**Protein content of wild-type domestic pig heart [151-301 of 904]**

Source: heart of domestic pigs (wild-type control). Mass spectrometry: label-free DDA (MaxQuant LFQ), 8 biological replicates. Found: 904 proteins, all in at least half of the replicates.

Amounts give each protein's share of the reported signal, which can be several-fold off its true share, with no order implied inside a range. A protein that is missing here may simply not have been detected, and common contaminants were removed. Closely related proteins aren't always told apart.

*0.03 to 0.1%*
Medium-chain specific acyl-CoA dehydrogenase, mitochondrial (ACADM); Adenylate kinase isoenzyme 1 (AK1); Apolipoprotein A-I (APOA1); Sodium/potassium-transporting ATPase subunit alpha-1 (ATP1A1); ATP synthase F(0) complex subunit e, mitochondrial (ATP5ME); ATP synthase F(0) complex subunit f, mitochondrial (ATP5MF); Complement C3 (C3); Calcium/calmodulin-dependent protein kinase type II subunit delta (CAMK2D); Cytochrome c oxidase subunit 7A1, mitochondrial (COX7A1); Fibrillin-1 (FBN1); Haptoglobin (HP); Hemopexin (HPX); Endoplasmin (HSP90B1); Heat shock 70 kDa protein 1B (HSPA1B); galectin-1 (NP_001001867.1); histone H1.2-like protein (NP_001020387.1); peptidyl-prolyl cis-trans isomerase FKBP1A (NP_001033089.1); protein DJ-1 (NP_001072131.1); NADH dehydrogenase (NP_001090944.2); cadherin-13 precursor (NP_001103415.1); isovaleryl-CoA dehydrogenase, mitochondrial (NP_001161107.1); NADH dehydrogenase (NP_001177126.1); 2,4-dienoyl-CoA reductase, mitochondrial (NP_001177161.2).
protein disulfide-isomerase A3 precursor (NP_001182041.1); hydroxysteroid dehydrogenase-like protein 2 (NP_001183950.1); hexokinase-1 (NP_001230113.1); collagen alpha-2(I) chain precursor (NP_001230584.1); NADH dehydrogenase (NP_001230725.1); fibrinogen beta chain precursor (NP_001231042.1); ATP synthase subunit g, mitochondrial (NP_001231066.1); fibrinogen gamma chain precursor (NP_001231453.1); NADH dehydrogenase (NP_001231575.1); NADH dehydrogenase (NP_001231917.1); enoyl-CoA delta isomerase 1, mitochondrial (NP_001272902.1); PDZ and LIM domain protein 1 (NP_001302707.1); Succinyl-CoA:3-ketoacid coenzyme A transferase 1, mitochondrial (OXCT1); Phospholamban (PLN); Peroxiredoxin-6 (PRDX6); Succinate dehydrogenase [ubiquinone] iron-sulfur subunit, mitochondrial (SDHB); Succinate--CoA ligase [ADP/GDP-forming] subunit alpha, mitochondrial (SUCLG1); short/branched chain specific acyl-CoA dehydrogenase, mitochondrial (XP_001926332.2); acetyl-coenzyme A synthetase 2-like, mitochondrial isoform X2 (XP_001927148.3); tubulin alpha-4A chain (XP_001928370.3); glycogen phosphorylase, muscle form (XP_003122636.2); plakophilin-2 (XP_003126444.4); NADH dehydrogenase (XP_003126608.2).
desmoplakin isoform X1 (XP_003128216.2); annexin A5 (XP_003129266.2); succinate--CoA ligase (XP_003132357.4); NADH dehydrogenase (XP_003133833.1); NADH dehydrogenase (XP_003134215.1); NADH dehydrogenase (XP_003134775.1); isocitrate dehydrogenase (XP_003135546.1); elongation factor 2 isoform X1 (XP_003354050.1); ubiquinone biosynthesis protein COQ9, mitochondrial (XP_003355850.1); protein-glutamine gamma-glutamyltransferase 2 (XP_003360037.3); phosphoglycerate mutase 1 (XP_003483583.1); stress-70 protein, mitochondrial (XP_005661752.1); 14-3-3 protein gamma (XP_005662019.1); NADH dehydrogenase (XP_005663224.1); cytochrome b-c1 complex subunit 6, mitochondrial isoform X1 (XP_005665516.1); annexin A6 (XP_005672670.3); serpin A3-8 (XP_013833854.1); actin-binding LIM protein 1 isoform X7 (XP_013839210.1); NADH dehydrogenase (XP_013851951.1); cytochrome c oxidase subunit 6C isoform X1 (XP_013852024.1); tropomodulin-1 (XP_020922018.1); polymerase I and transcript release factor (XP_020922642.1); mitochondrial 2-oxoglutarate/malate carrier protein isoform X1 (XP_020923425.1).
D-beta-hydroxybutyrate dehydrogenase, mitochondrial (XP_020925750.1); laminin subunit beta-2 (XP_020926319.1); up-regulated during skeletal muscle growth protein 5 (XP_020929150.1); histone H2A.V (XP_020934317.1); four and a half LIM domains protein 1 isoform X5 (XP_020935185.1); dystrophin isoform X3 (XP_020935204.1); calpastatin isoform X12 (XP_020936607.1); obscurin isoform X31 (XP_020939035.1); cytochrome c oxidase subunit 6A2, mitochondrial (XP_020942055.1); 14-3-3 protein zeta/delta isoform X1 (XP_020944416.1); calsequestrin-2 (XP_020945654.1); carnitine O-palmitoyltransferase 1, muscle isoform isoform X1 (XP_020946854.1); delta(3,5)-Delta(2,4)-dienoyl-CoA isomerase, mitochondrial isoform X2 (XP_020949269.1); synemin (XP_020954007.1); histone H2B type 1-J (XP_020955502.1); fibrinogen alpha chain isoform X2 (XP_020957143.1).

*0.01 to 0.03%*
Aldo-keto reductase family 1 member B1 (AKR1B1); Cofilin-2 (CFL2); fatty acid-binding protein, epidermal (NP_001034835.1); xin actin-binding repeat-containing protein 1 (NP_001137400.1); NADH dehydrogenase (NP_001138314.1); heat shock protein beta-7 (NP_001230317.1); neutral cholesterol ester hydrolase 1 (NP_001230413.1); prohibitin-2 (NP_001230485.1); MICOS complex subunit MIC19 (NP_001231105.1); omega-amidase NIT2 (NP_001231271.1); profilin-1 (NP_001231345.1); peroxiredoxin-2 (NP_001231403.1); histidine-rich glycoprotein precursor (NP_001231568.1); NADH dehydrogenase (NP_001231672.1); delta-1-pyrroline-5-carboxylate dehydrogenase, mitochondrial (NP_001239142.1); cAMP-dependent protein kinase type II-alpha regulatory subunit (NP_999423.2); Propionyl-CoA carboxylase alpha chain, mitochondrial (PCCA); Propionyl-CoA carboxylase beta chain, mitochondrial (PCCB); Protein-L-isoaspartate(D-aspartate) O-methyltransferase (PCMT1); Tubulin alpha-1B chain (TUBA1B); Transitional endoplasmic reticulum ATPase (VCP); Non-selective voltage-gated ion channel VDAC3 (VDAC3); 78 kDa glucose-regulated protein isoform X2 (XP_001927830.4); synaptopodin 2-like protein isoform X1 (XP_001928618.3); NADH dehydrogenase (XP_003124094.3); dihydropyrimidinase-related protein 3 (XP_003124114.4); leucine-rich PPR motif-containing protein, mitochondrial (XP_003125231.4); branched-chain-amino-acid aminotransferase, mitochondrial isoform X3 (XP_003127326.2); laminin subunit beta-1 (XP_003130317.3); fatty aldehyde dehydrogenase isoform X2 (XP_003132080.1).
fibronectin (XP_003133690.2); NADH dehydrogenase (XP_003135104.1); NADH dehydrogenase (XP_003359029.4); NADH dehydrogenase (XP_003361930.1); alpha-2-HS-glycoprotein (XP_005652426.1); serum deprivation-response protein (XP_005652497.1); methylmalonate-semialdehyde dehydrogenase (XP_005656456.1); NADH dehydrogenase (XP_005661458.2); short-chain specific acyl-CoA dehydrogenase, mitochondrial isoform X1 (XP_005670765.1); NADH dehydrogenase (XP_005672502.2); histone H2A type 2-C (XP_013852658.1); EH domain-containing protein 2 (XP_013854004.1); atypical kinase COQ8A, mitochondrial (XP_020920078.1); complement component 1 Q subcomponent-binding protein, mitochondrial (XP_020923404.1); catenin beta-1 isoform X1 (XP_020924225.1); sarcolemmal membrane-associated protein isoform X41 (XP_020924718.1); microtubule-associated protein 4 isoform X16 (XP_020926240.1); ryanodine receptor 2 (XP_020928342.1); CDGSH iron-sulfur domain-containing protein 1 (XP_020928882.1); dihydropyrimidinase-related protein 2 isoform X2 (XP_020929234.1); nidogen-1 isoform X2 (XP_020929418.1); sorbin and SH3 domain-containing protein 1 isoform X21 (XP_020929807.1); 3-hydroxyisobutyryl-CoA hydrolase, mitochondrial isoform X2 (XP_020931923.1); myotilin isoform X2 (XP_020932214.1); carnitine O-acetyltransferase isoform X1 (XP_020933449.1); heterogeneous nuclear ribonucleoproteins A2/B1 isoform X3 (XP_020934641.1); 3-hydroxyisobutyrate dehydrogenase, mitochondrial (XP_020934876.1); histone-lysine N-methyltransferase SMYD1 isoform X1 (XP_020941276.1); mitochondrial fission 1 protein (XP_020941922.1); protein NipSnap homolog 2 (XP_020942022.1).
myosin-9 (XP_020947197.1); phosphoglucomutase-1 isoform X2 (XP_020949232.1); talin-2 isoform X2 (XP_020949970.1); adenylate kinase 2, mitochondrial isoform X2 (XP_020951502.1); WD repeat-containing protein 1 (XP_020956671.1); nidogen-2 isoform X1 (XP_020957573.1).